== Yersinia pseudotuberculosis YPIII proteome after four hours of hypoxia versus exponential-phase control (rows 1–268 of 804) ==

Oxygen-poor niches such as the gut lumen and inflamed tissue force bacteria to switch from aerobic respiration to fermentation or to alternative electron acceptors. Exponentially growing Yersinia pseudotuberculosis YPIII cultures in LB were kept under hypoxia for four hours and compared with unexposed exponential-phase cultures.

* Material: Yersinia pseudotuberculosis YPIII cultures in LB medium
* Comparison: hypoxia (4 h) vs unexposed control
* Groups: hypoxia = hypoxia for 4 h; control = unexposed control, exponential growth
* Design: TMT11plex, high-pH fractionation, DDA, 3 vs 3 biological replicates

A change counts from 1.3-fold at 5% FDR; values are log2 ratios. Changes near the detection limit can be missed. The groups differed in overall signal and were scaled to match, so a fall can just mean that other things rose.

Of 2456 proteins compared, 430 were higher and 374 lower in “hypoxia” than in “control”.

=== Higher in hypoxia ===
* YPK_3394, Anaerobic dimethyl sulfoxide reductase, A subunit, DmsA/YnfE family [+4.0, 3/3 agree]
* YPK_0631, DUF3892 domain-containing protein [+3.8, 3/3 agree]
* ureA, Urease subunit gamma [+3.6, 3/3 agree]
* ureC, Urease subunit alpha [+3.6, 3/3 agree]
* YPK_3391 [+3.5, 3/3 agree]
* YPK_1980 [+3.3, 3/3 agree]
* nanT, Sialic acid transporter NanT [+3.3, 3/3 agree]
* YPK_2659, Aminoglycoside phosphotransferase domain-containing protein [+3.3, 2/2 agree]
* ureD, Urease accessory protein UreD [+3.2, 3/3 agree]
* YPK_0599, Aminotransferase [+3.2, 3/3 agree]
* YPK_2362 [+3.2, 3/3 agree]
* YPK_2059, Uncharacterized protein [+3.2, 3/3 agree]
* ureE, Urease accessory protein UreE [+3.1, 3/3 agree]
* YPK_3948, Carbon starvation protein CstA [+3.1, 3/3 agree]
* YPK_1400, Dihydrodipicolinate synthetase [+3.0, 3/3 agree]
* frdC, Fumarate reductase subunit C [+3.0, 3/3 agree]
* YPK_3989, Anaerobic glycerol-3-phosphate dehydrogenase subunit C [+3.0, 3/3 agree]
* YPK_3393, Dimethylsulfoxide reductase, chain B [+3.0, 3/3 agree]
* YPK_3067, Cupin 4 family protein [+2.9, 3/3 agree]
* YPK_3991, Glycerol-3-phosphate dehydrogenase [+2.9, 3/3 agree]
* YPK_RS18560 [+2.8, 3/3 agree]
* YPK_1136 [+2.8, 3/3 agree]
* ureF, Urease accessory protein UreF [+2.8, 3/3 agree]
* YPK_3814, Succinate dehydrogenase iron-sulfur subunit [+2.8, 3/3 agree]
* YPK_3825, Aspartate ammonia-lyase [+2.6, 3/3 agree]
* YPK_2049, Outer membrane protein W [+2.6, 3/3 agree]
* YPK_1128, ABC transporter related [+2.6, 3/3 agree]
* YPK_2677, Formate acetyltransferase [+2.5, 3/3 agree]
* YPK_1391, NADP-dependent malic enzyme [+2.5, 3/3 agree]
* YPK_3990 [+2.5, 3/3 agree]
* pckA, Phosphoenolpyruvate carboxykinase (ATP) [+2.5, 3/3 agree]
* YPK_3715 [+2.4, 3/3 agree]
* YPK_1553, UPF0304 protein YPK_1553 [+2.4, 3/3 agree]
* YPK_0013, Putative transport protein YPK_0013 [+2.4, 3/3 agree]
* YPK_0494, Alpha,alpha-phosphotrehalase [+2.3, 3/3 agree]
* YPK_0495, PTS system, trehalose-specific IIBC subunit [+2.3, 3/3 agree]
* YPK_3691, Anaerobic ribonucleoside-triphosphate reductase [+2.3, 3/3 agree]
* YPK_2855, catalase [+2.3, 3/3 agree]
* YPK_3813, Fumarate reductase flavoprotein subunit [+2.3, 3/3 agree]
* nanE, Putative N-acetylmannosamine-6-phosphate 2-epimerase [+2.3, 3/3 agree]
* YPK_1132 [+2.2, 3/3 agree]
* YPK_0992, PTS system, mannose/fructose/sorbose family, IIB subunit [+2.2, 3/3 agree]
* YPK_3411, Cytochrome-c peroxidase [+2.2, 3/3 agree]
* YPK_0463, Quinone oxidoreductase, YhdH/YhfP family [+2.2, 3/3 agree]
* YPK_4113 [+2.2, 3/3 agree]
* YPK_1125, Extracellular solute-binding protein family 5 [+2.1, 3/3 agree]
* nagB, Glucosamine-6-phosphate deaminase [+2.1, 3/3 agree]
* YPK_1378, Sulfatase [+2.1, 3/3 agree]
* YPK_0435, FGGY-family pentulose kinase [+2.1, 3/3 agree]
* YPK_4112, MIP family channel protein [+2.1, 3/3 agree]
* kdpB, Potassium-transporting ATPase ATP-binding subunit [+2.0, 3/3 agree]
* YPK_0128, D-lyxose ketol-isomerase [+2.0, 3/3 agree]
* YPK_0235, Nitrite reductase (NAD(P)H), large subunit [+2.0, 3/3 agree]
* YPK_0434, Monosaccharide-transporting ATPase [+2.0, 3/3 agree]
* YPK_2825, 3-oxo-tetronate 4-phosphate decarboxylase [+2.0, 3/3 agree]
* YPK_0136, Gluconokinase [+2.0, 3/3 agree]
* YPK_2674, asparaginase [+1.9, 3/3 agree]
* YPK_1140 [+1.9, 3/3 agree]
* YPK_0601, Polyketide cyclase/dehydrase [+1.9, 3/3 agree]
* pepT, Peptidase T [+1.9, 3/3 agree]
* YPK_3826, C4-dicarboxylate transporter [+1.9, 3/3 agree]
* YPK_0991, Phosphotransferase system PTS sorbose-specific IIC subunit [+1.9, 3/3 agree]
* gcvT, Aminomethyltransferase [+1.9, 3/3 agree]
* YPK_0432, ABC transporter related [+1.8, 3/3 agree]
* YPK_0380, ABC transporter related [+1.8, 3/3 agree]
* YPK_3614, ATPase, P-type (Transporting), HAD superfamily, subfamily IC [+1.7, 3/3 agree]
* YPK_0377, Maltose/maltodextrin transport system permease protein [+1.7, 3/3 agree]
* YPK_0603, Endoribonuclease L-PSP [+1.7, 3/3 agree]
* YPK_1576, 5-keto-D-gluconate 5-reductase [+1.7, 3/3 agree]
* YPK_0436, Sugar isomerase (SIS) [+1.7, 3/3 agree]
* YPK_4141 [+1.7, 3/3 agree]
* YPK_2946, Aldose 1-epimerase [+1.7, 3/3 agree]
* YPK_0161, Alpha-1,4 glucan phosphorylase [+1.6, 3/3 agree]
* YPK_1579, D-isomer specific 2-hydroxyacid dehydrogenase NAD-binding [+1.6, 3/3 agree]
* YPK_2566, D-galactose/methyl-galactoside binding periplasmic protein MglB [+1.6, 3/3 agree]
* YPK_0378, Maltodextrin-binding protein [+1.6, 3/3 agree]
* YPK_1507, DUF406 family protein [+1.6, 3/3 agree]
* YPK_1144, Phosphotransferase system lactose/cellobiose-specific IIB subunit [+1.6, 3/3 agree]
* YPK_2097, Putative glucose-6-phosphate 1-epimerase [+1.6, 3/3 agree]
* YPK_1819, KTSC domain-containing protein [+1.6, 3/3 agree]
* YPK_2943, UDP-glucose 4-epimerase [+1.6, 3/3 agree]
* YPK_0555, Mannitol dehydrogenase domain [+1.5, 3/3 agree]
* YPK_2826, 3-oxo-tetronate kinase [+1.5, 3/3 agree]
* YPK_2944, Galactose-1-phosphate uridylyltransferase [+1.5, 3/3 agree]
* YPK_0602, YheO domain protein [+1.5, 3/3 agree]
* YPK_2963, Cytochrome d ubiquinol oxidase, subunit II [+1.5, 3/3 agree]
* YPK_3380, L-fucose isomerase-like protein [+1.5, 3/3 agree]
* YPK_2739, Serine transporter [+1.5, 3/3 agree]
* YPK_0381 [+1.5, 3/3 agree]
* gcvP, Glycine dehydrogenase (decarboxylating) [+1.5, 3/3 agree]
* YPK_0038, Formate dehydrogenase, alpha subunit [+1.5, 3/3 agree]
* gcvH, Glycine cleavage system H protein [+1.5, 3/3 agree]
* YPK_3028 [+1.5, 3/3 agree]
* YPK_3378, Transcriptional regulator, DeoR family [+1.5, 3/3 agree]
* YPK_3353, Sigma 54 modulation protein/ribosomal protein S30EA [+1.4, 3/3 agree]
* YPK_1145, Permease IIC component [+1.4, 3/3 agree]
* YPK_1554, HAD-superfamily hydrolase, subfamily IA, variant 3 [+1.4, 3/3 agree]
* YPK_0990, PTS system mannose/fructose/sorbose family IID component [+1.4, 3/3 agree]
* YPK_0037, Molybdopterin oxidoreductase Fe4S4 region [+1.4, 3/3 agree]
* YPK_1399, Dyp-type peroxidase family [+1.4, 3/3 agree]
* YPK_1941, NAD(P) transhydrogenase subunit alpha [+1.4, 3/3 agree]
* YPK_3397, Transcriptional regulator, DeoR family [+1.4, 3/3 agree]
* YPK_3324, Amidase, hydantoinase/carbamoylase family [+1.4, 3/3 agree]
* YPK_2964, Cytochrome bd ubiquinol oxidase subunit I [+1.4, 3/3 agree]
* grcA, Autonomous glycyl radical cofactor [+1.4, 3/3 agree]
* YPK_0039, Formate dehydrogenase iron-sulfur subunit [+1.4, 3/3 agree]
* YPK_2565, Ribose/galactose/methyl galactoside import ATP-binding protein [+1.3, 3/3 agree]
* YPK_0233, Formate/nitrite transporter [+1.3, 3/3 agree]
* YPK_2438, Ferritin [+1.3, 3/3 agree]
* YPK_0985, Radical SAM domain protein [+1.3, 2/2 agree]
* YPK_0431, Carbohydrate uptake (CUT2 family) ABC transporter, periplasmic carbohydrate-binding protein [+1.3, 3/3 agree]
* YPK_4132, Transcriptional regulatory protein CpxR [+1.3, 3/3 agree]
* YPK_3639, Pectinesterase [+1.3, 3/3 agree]
* nanK, N-acetylmannosamine kinase [+1.3, 3/3 agree]
* YPK_1811, Fructosamine kinase [+1.3, 3/3 agree]
* YPK_3325, Aminotransferase class V [+1.3, 3/3 agree]
* YPK_0556, Altronate dehydratase [+1.3, 3/3 agree]
* YPK_0988, N-acetylglucosamine-6-phosphate deacetylase [+1.3, 3/3 agree]
* YPK_1574, YhcH/YjgK/YiaL family protein [+1.3, 3/3 agree]
* YPK_3992, glycerophosphodiester phosphodiesterase [+1.2, 3/3 agree]
* YPK_0241, Glycoside hydrolase family 4 [+1.2, 3/3 agree]
* araA, L-arabinose isomerase [+1.2, 3/3 agree]
* YPK_3627 [+1.2, 3/3 agree]
* YPK_2992, beta-N-acetylhexosaminidase [+1.2, 3/3 agree]
* YPK_2268, Acetyl-CoA hydrolase/transferase [+1.2, 3/3 agree]
* YPK_0152, Glycerol-3-phosphate dehydrogenase [+1.2, 3/3 agree]
* YPK_1942, NAD(P) transhydrogenase subunit beta [+1.2, 3/3 agree]
* napA, Periplasmic nitrate reductase [+1.2, 3/3 agree]
* YPK_3710, Alginate lyase domain-containing protein [+1.2, 3/3 agree]
* deoB, Phosphopentomutase [+1.2, 3/3 agree]
* galK, Galactokinase [+1.2, 3/3 agree]
* xylA, Xylose isomerase [+1.2, 3/3 agree]
* YPK_1555, Citrate transporter [+1.2, 3/3 agree]
* YPK_1676, Antibiotic biosynthesis monooxygenase [+1.2, 3/3 agree]

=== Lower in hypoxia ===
* YPK_3663, Uncharacterized protein [-2.5, 3/3 agree]
* ibpA, Small heat shock protein IbpA [-1.8, 3/3 agree]
* ibpB, Small heat shock protein IbpB [-1.8, 3/3 agree]
* rplL, Large ribosomal subunit protein bL12 [-1.7, 3/3 agree]
* YPK_0442, Cold shock-like protein CspB [-1.6, 3/3 agree]
* PIBX093 [-1.5, 3/3 agree]
* YPK_1275 [-1.4, 3/3 agree]
* YPK_3724 [-1.4, 3/3 agree]
* YPK_1744, Magnesium-transporting ATPase, P-type 1 [-1.4, 2/2 agree]
* YPK_0395, Type VI secretion ATPase, ClpV1 family [-1.4, 2/2 agree]
* flhD, Flagellar transcriptional regulator FlhD [-1.3, 3/3 agree]
* trhO, tRNA uridine(34) hydroxylase [-1.3, 3/3 agree]
* rpoZ, DNA-directed RNA polymerase subunit omega [-1.3, 3/3 agree]
* PIBX090 [-1.2, 3/3 agree]
* YPK_1124, Cold shock-like protein CspB [-1.2, 3/3 agree]
* YPK_2474, Cold shock-like protein CspB [-1.2, 3/3 agree]
* YPK_3567, DUF2285 domain-containing protein [-1.2, 3/3 agree]
* YPK_3976 [-1.2, 3/3 agree]
* YPK_0783, L-lysine 6-monooxygenase (NADPH) [-1.1, 3/3 agree]
* YPK_1659, Uncharacterized protein [-1.1, 3/3 agree]
* YPK_0103, Diguanylate phosphodiesterase [-1.1, 3/3 agree]
* fliT, Flagellar protein FliT [-1.1, 3/3 agree]
* YPK_1740, Cold shock-like protein CspB [-1.1, 3/3 agree]
* YPK_1767, Uncharacterized protein [-1.1, 3/3 agree]
* YPK_1847, FeS assembly scaffold SufA [-1.1, 3/3 agree]
* YPK_2428, FlgN family protein [-1.1, 3/3 agree]
* YPK_2364, Deferrochelatase [-1.1, 3/3 agree]
* YPK_3214, Haemolysin expression modulating family protein [-1.1, 3/3 agree]
* fis, DNA-binding protein Fis [-1.0, 3/3 agree]
* YPK_3763, YdgH/BhsA/McbA-like domain-containing protein [-1.0, 3/3 agree]
* YPK_2929 [-1.0, 2/2 agree]
* YPK_0786, IucA/IucC family protein [-1.0, 3/3 agree]
* PIBX049 [-1.0, 3/3 agree]
* PIBX088 [-1.0, 3/3 agree]
* YPK_2415, Flagellar hook-associated protein 3 [-1.0, 3/3 agree]
* YPK_2546, L-lysine 6-monooxygenase (NADPH) [-0.9, 3/3 agree]
* YPK_0784, IucA/IucC family protein [-0.9, 3/3 agree]
* rpmD, Large ribosomal subunit protein uL30 [-0.9, 3/3 agree]
* YPK_0672, Biopolymer transport protein ExbB [-0.9, 3/3 agree]
* YPK_1195, Tyr recombinase domain-containing protein [-0.9, 3/3 agree]
* YPK_0785, Putative siderophore biosynthesis protein IucB [-0.9, 3/3 agree]
* rpmE, Large ribosomal subunit protein bL31 [-0.9, 3/3 agree]
* YPK_1953, Putative virulence factor SrfB [-0.9, 3/3 agree]
* YPK_0617, AntA/AntB antirepressor domain protein [-0.9, 2/2 agree]
* YPK_2517, Amino acid permease-associated region [-0.9, 3/3 agree]
* rpmC, Large ribosomal subunit protein uL29 [-0.9, 3/3 agree]
* PIBX094 [-0.9, 3/3 agree]
* YPK_3389, Cytochrome b562 [-0.9, 3/3 agree]
* rpsS, Small ribosomal subunit protein uS19 [-0.9, 3/3 agree]
* YPK_0673, Biopolymer transport protein ExbD [-0.9, 3/3 agree]
* YPK_1479, Type VI secretion protein, VC_A0107 family [-0.8, 2/2 agree]
* YPK_2748, TonB-dependent receptor [-0.8, 3/3 agree]
* YPK_1964, Uncharacterized protein [-0.8, 2/2 agree]
* YPK_3586, Peptidyl-prolyl cis-trans isomerase [-0.8, 3/3 agree]
* YPK_0401, Type VI secretion system Vgr family protein [-0.8, 2/2 agree]
* YPK_1849, FeS assembly ATPase SufC [-0.8, 3/3 agree]
* asnA, Aspartate--ammonia ligase [-0.8, 3/3 agree]
* rlmN, Dual-specificity RNA methyltransferase RlmN [-0.8, 3/3 agree]
* YPK_1277, Iron-sulfur cluster assembly scaffold protein IscU [-0.8, 3/3 agree]
* YPK_2451, L-serine dehydratase [-0.8, 3/3 agree]
* YPK_1375, Extracellular solute-binding protein family 1 [-0.8, 3/3 agree]
* cif, Protein-glutamine deamidase Cif [-0.8, 3/3 agree]
* YPK_2885, Peptidase S11 D-alanyl-D-alanine carboxypeptidase 1 [-0.8, 3/3 agree]
* YPK_2751, Periplasmic binding protein [-0.8, 3/3 agree]
* YPK_0777, Uncharacterized protein [-0.8, 3/3 agree]
* YPK_2427, Negative regulator of flagellin synthesis [-0.8, 3/3 agree]
* YPK_0285 [-0.8, 3/3 agree]
* YPK_0280, Bacterioferritin-associated ferredoxin [-0.8, 2/2 agree]
* rplR, Large ribosomal subunit protein uL18 [-0.8, 3/3 agree]
* rpsJ, Small ribosomal subunit protein uS10 [-0.8, 3/3 agree]
* YPK_1848, FeS assembly protein SufB [-0.8, 3/3 agree]
* hslV, ATP-dependent protease subunit HslV [-0.8, 3/3 agree]
* rplD, Large ribosomal subunit protein uL4 [-0.8, 3/3 agree]
* PIBX075 [-0.8, 3/3 agree]
* rplX, Large ribosomal subunit protein uL24 [-0.8, 3/3 agree]
* YPK_3568, Dual-specificity RNA pseudouridine synthase RluA [-0.8, 3/3 agree]
* YPK_2750, Transport system permease protein [-0.8, 3/3 agree]
* rplV, Large ribosomal subunit protein uL22 [-0.8, 3/3 agree]
* YPK_4162, Integrase family protein [-0.8, 3/3 agree]
* YPK_0782, Ferric aerobactin receptor [-0.8, 3/3 agree]
* PIBX074 [-0.7, 3/3 agree]
* rplU, Large ribosomal subunit protein bL21 [-0.7, 3/3 agree]
* YPK_0169, FeoA family protein [-0.7, 3/3 agree]
* rplK, Large ribosomal subunit protein uL11 [-0.7, 3/3 agree]
* rpsK, Small ribosomal subunit protein uS11 [-0.7, 3/3 agree]
* YPK_2416 [-0.7, 3/3 agree]
* rplC, Large ribosomal subunit protein uL3 [-0.7, 3/3 agree]
* YPK_1340, Putative chaperone protein [-0.7, 3/3 agree]
* YPK_0788, Major facilitator superfamily MFS_1 [-0.7, 3/3 agree]
* rpsB, Small ribosomal subunit protein uS2 [-0.7, 3/3 agree]
* rplM, Large ribosomal subunit protein uL13 [-0.7, 3/3 agree]
* rpsO, Small ribosomal subunit protein uS15 [-0.7, 3/3 agree]
* rpsR, Small ribosomal subunit protein bS18 [-0.7, 3/3 agree]
* rpsL, Small ribosomal subunit protein uS12 [-0.7, 3/3 agree]
* rpsD, Small ribosomal subunit protein uS4 [-0.7, 3/3 agree]
* YPK_1506, Long-chain fatty acid transport protein [-0.7, 3/3 agree]
* YPK_0613, Putative phage terminase, small subunit [-0.7, 2/2 agree]
* rplP, Large ribosomal subunit protein uL16 [-0.7, 3/3 agree]
* YPK_2070, Periplasmic oligopeptide-binding protein OppA [-0.7, 3/3 agree]
* rpsI, Small ribosomal subunit protein uS9 [-0.7, 3/3 agree]
* YPK_2365, Iron uptake system component EfeO [-0.7, 3/3 agree]
* rpsU, Small ribosomal subunit protein bS21 [-0.7, 3/3 agree]
* rpmG, Large ribosomal subunit protein bL33 [-0.7, 3/3 agree]
* rpsC, Small ribosomal subunit protein uS3 [-0.7, 3/3 agree]
* rplF, Large ribosomal subunit protein uL6 [-0.7, 3/3 agree]
* YPK_0815, TonB-dependent siderophore receptor [-0.7, 3/3 agree]
* rpmI, Large ribosomal subunit protein bL35 [-0.7, 3/3 agree]
* rpsG, Small ribosomal subunit protein uS7 [-0.7, 3/3 agree]
* rpsF, Small ribosomal subunit protein bS6 [-0.7, 3/3 agree]
* rplO, Large ribosomal subunit protein uL15 [-0.7, 3/3 agree]
* rpsQ, Small ribosomal subunit protein uS17 [-0.7, 3/3 agree]
* rplE, Large ribosomal subunit protein uL5 [-0.7, 3/3 agree]
* PIBX076 [-0.7, 3/3 agree]
* rplI, Large ribosomal subunit protein bL9 [-0.7, 3/3 agree]
* YPK_0754, Thiazolinyl imide reductase [-0.7, 3/3 agree]
* YPK_2764, Multiphosphoryl transfer protein [-0.7, 3/3 agree]
* YPK_3010, Extracellular solute-binding protein family 3 [-0.7, 3/3 agree]
* YPK_2581, Probable ATP-binding protein YbiT [-0.7, 3/3 agree]
* YPK_1814, ABC transporter related [-0.7, 3/3 agree]
* YPK_2763, Phosphofructokinase [-0.7, 3/3 agree]
* rpmH, Large ribosomal subunit protein bL34 [-0.7, 3/3 agree]
* YPK_2691 [-0.7, 3/3 agree]
* rplT, Large ribosomal subunit protein bL20 [-0.7, 3/3 agree]
* rplB, Large ribosomal subunit protein uL2 [-0.7, 3/3 agree]
* YPK_0364, malate synthase [-0.7, 3/3 agree]
* rplA, Large ribosomal subunit protein uL1 [-0.7, 3/3 agree]
* YPK_1681, Large ribosomal RNA subunit accumulation protein YceD [-0.7, 3/3 agree]
* rplN, Large ribosomal subunit protein uL14 [-0.7, 3/3 agree]
* YPK_2068, Oligopeptide transport system permease protein OppC [-0.7, 3/3 agree]
* YPK_1610, Alcohol dehydrogenase zinc-binding domain protein [-0.7, 2/2 agree]
* YPK_2229 [-0.6, 3/3 agree]
* acpP, Acyl carrier protein [-0.6, 3/3 agree]
* YPK_1945, Methylated-DNA--protein-cysteine methyltransferase [-0.6, 3/3 agree]
* rpmB, Large ribosomal subunit protein bL28 [-0.6, 3/3 agree]

Enzymes of anaerobic respiration are among the largest increases: DMSO reductase subunits, fumarate reductase, the anaerobic glycerol-3-phosphate dehydrogenase and formate acetyltransferase. The urease subunits and accessory proteins also rise strongly. Ribosomal proteins such as bL12, uS10 and uS17 fall along with flagellar regulators and cold shock proteins, as expected when growth slows. The control was taken in exponential growth, so part of the difference reflects four further hours of culture.